Mus musculus Tpd52l2 (Tumor protein D54) [Q9CYZ2] (entries 1 to 231 of 462)

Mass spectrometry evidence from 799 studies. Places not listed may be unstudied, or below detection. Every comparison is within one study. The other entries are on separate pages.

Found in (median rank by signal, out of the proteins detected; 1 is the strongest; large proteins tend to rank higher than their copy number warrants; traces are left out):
renal proximal tubule cells [rank 120 of 2000 (1 study)]
hepatoma cells [rank 280 of 8600 (1 study)]
oocytes and preimplantation embryos [rank 160 of 2600 (1 study)]
Renca cells [rank 170 of 920 (1 study)]
peritoneal macrophages [rank 470 of 6800 (1 study)]
lung adenocarcinoma cells [rank 470 of 5500 (1 study)]
late 1-cell embryo [rank 480 of 5200 (2 studies, 350 to 610)]
late 2-cell embryo [rank 480 of 5200 (2 studies, 310 to 660)]
MII oocytes [rank 490 of 5200 (3 studies, 330 to 710)]
bEnd.3 cells [rank 500 of 5300 (2 studies, 370 to 630)]
cultured microglia [rank 620 of 7000 (1 study)]
pancreatic cancer organoids [rank 550 of 5100 (1 study)]
skin fibroblasts [rank 580 of 5400 (1 study)]
4-cell embryo [rank 360 of 2000 (3 studies, 330 to 750)]
calvarial osteoblasts [rank 570 of 4800 (1 study)]
8-cell embryo [rank 400 of 2400 (3 studies, 380 to 800)]
BV-2 cells [rank 670 of 6000 (5 studies, 500 to 1700)]
aortic root [rank 440 of 2400 (1 study)]
pancreatic cancer cells [rank 750 of 7100 (1 study)]
Hoxb8-derived neutrophils [rank 560 of 3900 (1 study)]
epididymal white adipose tissue [rank 620 of 4800 (5 studies, 410 to 1100)]
oocytes [rank 400 of 2000 (9 studies, middle half 320 to 640)]
kidney glomerulus [rank 850 of 8800 (1 study)]
LM3 cells [rank 710 of 5800 (1 study)]
subcutaneous white adipose tissue [rank 730 of 6100 (3 studies, 630 to 1300)]
brain endothelial cells [rank 520 of 3100 (7 studies, 400 to 1200)]
pancreatic beta cells [rank 500 of 2700 (2 studies, 240 to 750)]
glomeruli [rank 940 of 9700 (1 study)]
immortalized macrophages [rank 560 of 3400 (2 studies, 220 to 910)]
large intestine [rank 840 of 7300 (1 study)]
forepaw [rank 580 of 3500 (1 study)]
pericytes [rank 720 of 5000 (1 study)]
cardiac outflow tract [rank 800 of 6200 (1 study)]
Hoxb8 progenitor cells [rank 700 of 4800 (1 study)]
gonadal adipose tissue [rank 830 of 6400 (1 study)]
mast cells [rank 850 of 6600 (1 study)]
aorta [rank 640 of 3600 (5 studies, 450 to 740)]
C2C12 myotubes [rank 660 of 3700 (4 studies, 540 to 750)]
primary hepatocytes [rank 770 of 4900 (2 studies, 430 to 1100)]
fibroblasts [rank 880 of 6400 (2 studies, 830 to 920)]
femur [rank 670 of 3700 (2 studies, 610 to 740)]
CGR8 cells [rank 860 of 6000 (1 study)]
splenic red pulp macrophages [rank 880 of 6400 (1 study)]
gonadal white adipocytes [rank 970 of 7600 (1 study)]
Pfa1 embryonic fibroblasts [rank 490 of 1900 (1 study)]
Hepa 1-6 cells [rank 870 of 6100 (2 studies, 670 to 1100)]
neuroblastoma tumor [rank 1000 of 8200 (2 studies, 940 to 1100)]
small cell lung cancer cells [rank 860 of 5700 (1 study)]
liver sinusoidal endothelial cells [rank 920 of 6500 (1 study)]
microglia [rank 890 of 6000 (9 studies, middle half 560 to 1200)]
muscle stem cells [rank 880 of 5900 (2 studies, 670 to 1100)]
1-cell embryo [rank 520 of 2000 (2 studies, 330 to 700)]
forearm bone [rank 930 of 6400 (1 study)]
neocortex [rank 830 of 5100 (1 study)]
full-grown oocytes [rank 660 of 3200 (2 studies, 290 to 1000)]
E0771 cells [rank 920 of 6000 (1 study)]
spleen [rank 940 of 6300 (12 studies, middle half 810 to 1100)]
lung [rank 850 of 5000 (21 studies, middle half 680 to 1200)]
prostate [rank 660 of 3100 (2 studies, 570 to 760)]
pancreatic islets [rank 910 of 5700 (6 studies, 610 to 2600)]
pelvis [rank 940 of 6100 (1 study)]
GT1-7 cells [rank 740 of 3700 (1 study)]
2-cell embryo [rank 530 of 1800 (2 studies, 390 to 660)]
blastocyst [rank 800 of 4200 (5 studies, 600 to 1700)]
jejunum [rank 910 of 5400 (3 studies, 890 to 1400)]
MutuDC cells [rank 1000 of 6400 (1 study)]
intestine [rank 1100 of 7600 (3 studies, 640 to 1700)]
embryonic cerebral cortex [rank 990 of 6200 (2 studies, 490 to 1500)]
ovary [rank 1000 of 6900 (2 studies, 1000 to 1100)]
cortex [rank 820 of 4200 (3 studies, 760 to 1300)]
pancreas [rank 880 of 4800 (4 studies, 580 to 1400)]
blood progenitor cells [rank 1200 of 8300 (1 study)]
visceral adipose tissue [rank 1000 of 6300 (2 studies, 670 to 1400)]
B16-F10 cells [rank 1100 of 7400 (1 study)]
cortical GFP-negative cells [rank 810 of 3900 (2 studies, 370 to 1200)]
TtT/GF cells [rank 580 of 2000 (1 study)]
immortalized bone marrow-derived macrophages [rank 880 of 4400 (5 studies, 600 to 1900)]
Ba/F3 cells [rank 930 of 4900 (3 studies, 780 to 1200)]
gastruloids [rank 940 of 5000 (1 study)]
morula [rank 660 of 2400 (4 studies, 370 to 1000)]
hippocampal neurons [rank 1100 of 7300 (2 studies, 1100 to 1200)]
NIH-3T3 cells [rank 940 of 4900 (7 studies, 550 to 1500)]
stomach [rank 1200 of 7700 (3 studies, 940 to 1300)]
embryo [rank 990 of 5400 (2 studies, 910 to 1100)]
MPC3 cells [rank 680 of 2500 (1 study)]
peritoneal exudate cells [rank 960 of 4700 (1 study)]
subcutaneous adipose tissue [rank 1100 of 6200 (2 studies, 760 to 1400)]
sublingual gland [rank 870 of 3900 (1 study)]
midbrain [rank 1000 of 5100 (1 study)]
macrophages [rank 1000 of 5500 (2 studies, 990 to 1100)]
tenocytes [rank 1100 of 6200 (1 study)]
cancer-associated fibroblasts [rank 1000 of 5500 (1 study)]
RAW264.7 cells [rank 980 of 4900 (5 studies, 390 to 2200)]
thymus [rank 1300 of 7800 (3 studies, 1200 to 1500)]
head [rank 1100 of 5800 (1 study)]
frontal cortex [rank 930 of 4200 (3 studies, 690 to 1100)]
kidney medullary cells [rank 930 of 4200 (1 study)]
cardiac endothelial cells [rank 660 of 2100 (1 study)]
reprogrammed hepatocytes [rank 900 of 3800 (1 study)]
intestinal crypts [rank 890 of 3800 (2 studies, 410 to 1400)]
tendon [rank 800 of 3000 (2 studies, 290 to 1300)]
sciatic nerve [rank 1200 of 6400 (5 studies, 820 to 1700)]
embryonic fibroblasts [rank 1000 of 5000 (25 studies, middle half 830 to 1300)]
somites [rank 1300 of 7500 (1 study)]
preCFU-E bone marrow progenitors [rank 990 of 4400 (1 study)]
spermatocytes [rank 1200 of 7000 (1 study)]
mammary tumor cells [rank 780 of 2800 (2 studies, 620 to 940)]
CLU177 cells [rank 960 of 4100 (1 study)]
bone marrow neutrophils [rank 950 of 4000 (3 studies, 800 to 2000)]
spermatogonia [rank 1200 of 5900 (2 studies, 1100 to 1300)]
preMegE bone marrow progenitors [rank 990 of 4200 (1 study)]
striatum [rank 1100 of 5400 (8 studies, middle half 1100 to 1600)]
C2C12 myoblasts [rank 630 of 1700 (1 study)]
testis [rank 1100 of 5500 (8 studies, middle half 900 to 1600)]
left atrium [rank 1100 of 5300 (2 studies, 1100 to 1200)]
Th17 cells [rank 1000 of 4600 (2 studies, 890 to 1200)]
submandibular gland [rank 960 of 3900 (1 study)]
lymph node T cells [rank 1300 of 7000 (1 study)]
granulosa cells [rank 880 of 3200 (1 study)]
spleen T cells [rank 910 of 3300 (1 study)]
right ventricle [rank 1100 of 4800 (4 studies, 930 to 1500)]
brainstem [rank 1100 of 5000 (2 studies, 1100 to 1200)]
CD4+ T cells [rank 1200 of 6100 (9 studies, middle half 1100 to 1700)]
hematopoietic progenitor cells [rank 1300 of 6600 (1 study)]
marginal zone B cells [rank 1100 of 4900 (1 study)]
splenic marginal zone B cells [rank 1100 of 4900 (1 study)]
Hoxb8-derived macrophages [rank 1200 of 5100 (2 studies, 850 to 1500)]
activated B cells [rank 1400 of 7800 (2 studies, 1400 to 1500)]
leukemia stem cells [rank 1300 of 6100 (2 studies, 1200 to 1400)]
rectus femoris muscle [rank 840 of 2700 (1 study)]
AML12 cells [rank 1000 of 4100 (3 studies, 780 to 1100)]
embryonic stem cells [rank 1200 of 4900 (26 studies, middle half 950 to 1500)]
bone marrow [rank 1100 of 4400 (4 studies, 1000 to 1200)]
pre-B cells [rank 900 of 3000 (2 studies, 680 to 1100)]
adipose tissue [rank 1300 of 6500 (1 study)]
neural stem cells [rank 1100 of 4000 (3 studies, 560 to 1700)]
abscess interface (Mus musculus with Staphylococcus aureus) [rank 780 of 2200 (1 study)]
intestinal epithelial cells [rank 1400 of 7300 (1 study)]
small mesenteric artery [rank 550 of 1100 (1 study)]
CD8+ T cells [rank 1300 of 6500 (15 studies, middle half 1100 to 1600)]
right atrium [rank 1200 of 5500 (2 studies, 1100 to 1400)]
back skin [rank 1000 of 3600 (1 study)]
Pfa1 cells [rank 1100 of 4100 (1 study)]
primary myoblasts [rank 1200 of 5000 (2 studies, 880 to 1500)]
anterior presomitic mesoderm [rank 1500 of 7500 (1 study)]
aortic arch [rank 740 of 1900 (2 studies, 580 to 910)]
fetal liver HSPCs [rank 1000 of 3800 (1 study)]
posterior presomitic mesoderm [rank 1500 of 7400 (1 study)]
diaphragm [rank 1300 of 6100 (1 study)]
bone marrow-derived macrophages [rank 1100 of 4300 (12 studies, middle half 970 to 1500)]
activated T cells [rank 820 of 2300 (1 study)]
soleus muscle [rank 1100 of 4200 (7 studies, 450 to 1300)]
spleen B cells [rank 1300 of 5900 (2 studies)]
kidney abscess (Mus musculus with Staphylococcus aureus) [rank 800 of 2100 (1 study)]
thalamus [rank 1300 of 5200 (2 studies, 1000 to 1500)]
Neuro-2a cells [rank 1000 of 3500 (3 studies, 770 to 1300)]
neural progenitor cells [rank 1200 of 4600 (2 studies, 940 to 1400)]
left ventricle [rank 1200 of 4800 (5 studies, 990 to 1300)]
podocytes [rank 1300 of 5500 (2 studies)]
dentate gyrus granule cell layer [rank 1100 of 3700 (1 study)]
brain [rank 1200 of 4700 (42 studies, middle half 940 to 1600)]
Y1 cells [rank 1000 of 3400 (1 study)]
hematopoietic stem cells [rank 700 of 1500 (3 studies, 570 to 1200)]
pancreatic epithelial cells [rank 1300 of 5400 (1 study)]
lacrimal gland [rank 690 of 1500 (1 study)]
glomerulus [rank 1200 of 4200 (5 studies, 290 to 1300)]
metaphase II oocytes [rank 730 of 1600 (1 study)]
cardiomyocytes [rank 1300 of 5500 (3 studies, 930 to 2400)]
alveolar macrophages [rank 1100 of 4000 (1 study)]
hippocampal CA pyramidal cell layer [rank 1100 of 3800 (1 study)]
cortico-hippocampal neurons [rank 1100 of 3800 (1 study)]
heart endothelial cells [rank 520 of 820 (1 study)]
glomerular endothelial cells [rank 1200 of 4000 (1 study)]
olfactory bulb [rank 1300 of 4800 (2 studies, 660 to 1900)]
tail tendon [rank 890 of 2300 (1 study)]
iKras PDAC cells [rank 1300 of 5100 (1 study)]
MEF cells [rank 1300 of 5100 (1 study)]
bone marrow-derived dendritic cells [rank 1100 of 3200 (1 study)]
hypothalamus [rank 1200 of 3900 (9 studies, middle half 920 to 1300)]
tibialis anterior muscle [rank 930 of 2500 (2 studies, 890 to 970)]
lens fiber cells [rank 900 of 2300 (1 study)]
LLC cells [rank 1400 of 5500 (1 study)]
distal colon [rank 1500 of 6000 (1 study)]
cochlea [rank 680 of 1300 (1 study)]
heart [rank 1100 of 3500 (34 studies, middle half 900 to 1400)]
middle cerebral artery [rank 620 of 1100 (1 study)]
AML cells [rank 1400 of 5600 (1 study)]
forebrain [rank 1300 of 4700 (2 studies, 840 to 1800)]
cytotoxic T cells [rank 1500 of 6600 (5 studies, 1200 to 1700)]
brown adipose tissue [rank 1200 of 3800 (12 studies, middle half 1100 to 1300)]
type II pneumocytes [rank 770 of 1600 (1 study)]
cerebellum [rank 1300 of 4500 (10 studies, middle half 1100 to 1700)]
colon epithelial cells [rank 1300 of 4700 (5 studies, 770 to 1500)]
T-cell blasts [rank 1200 of 4100 (1 study)]
muscle [rank 1100 of 3500 (2 studies, 1100 to 1200)]
liver [rank 1300 of 4800 (85 studies, middle half 1100 to 1600)]
3T3-L1 adipocytes [rank 1100 of 3000 (1 study)]
proximal colon [rank 1500 of 5900 (1 study)]
colon epithelium (Mus musculus with Citrobacter rodentium) [rank 1500 of 6300 (1 study)]
retinal progenitor cells [rank 1300 of 4700 (1 study)]
preosteoclasts [rank 1500 of 5600 (1 study)]
spinal cord macrophages [rank 1800 of 8400 (1 study)]
cornea [rank 660 of 1100 (1 study)]
cortical neurons [rank 1400 of 5200 (8 studies, middle half 1300 to 2300)]
lung fibroblasts [rank 1700 of 7100 (1 study)]
kidney [rank 1400 of 5200 (24 studies, middle half 1200 to 1700)]
B16 cells [rank 1500 of 5600 (1 study)]
corpus callosum [rank 1400 of 5100 (2 studies)]
cortical astrocytes [rank 1300 of 3900 (2 studies, 830 to 1700)]
alveolar type 2 cells [rank 1200 of 3700 (1 study)]
activated splenocytes [rank 1400 of 5000 (1 study)]
small intestine [rank 1600 of 6000 (2 studies, 1100 to 2000)]
peritoneal mast cells [rank 1400 of 4700 (1 study)]
lung tumor [rank 1400 of 5000 (2 studies, 1300 to 1500)]
RAW264.7 cells (Mus musculus with Streptococcus suis) [rank 1100 of 2800 (1 study)]
circle of Willis [rank 1300 of 4000 (1 study)]
T cells [rank 1700 of 6800 (2 studies, 1600 to 1800)]
liver-recruited macrophages [rank 1400 of 4600 (1 study)]
extensor digitorum longus muscle [rank 1200 of 3400 (2 studies, 1000 to 1400)]
dorsal root ganglion [rank 1800 of 7900 (3 studies, 1700 to 1900)]
BMA3.1A7 cells [rank 1500 of 5500 (1 study)]
skeletal muscle [rank 1300 of 3600 (13 studies, middle half 940 to 1500)]
retina [rank 1400 of 4400 (11 studies, middle half 1100 to 1500)]
mixed forebrain culture [rank 1200 of 3300 (1 study)]
triceps brachii muscle [rank 940 of 2000 (1 study)]
spinal cord neural stem cells [rank 1500 of 5400 (1 study)]
Paneth cells [rank 1400 of 4600 (1 study)]
C2C12 cells [rank 1800 of 7200 (1 study)]
dorsal root ganglion macrophages [rank 920 of 1900 (1 study)]
germinal vesicle oocytes [rank 1300 of 3800 (2 studies, 760 to 1900)]
colon [rank 1200 of 3300 (12 studies, middle half 1000 to 1400)]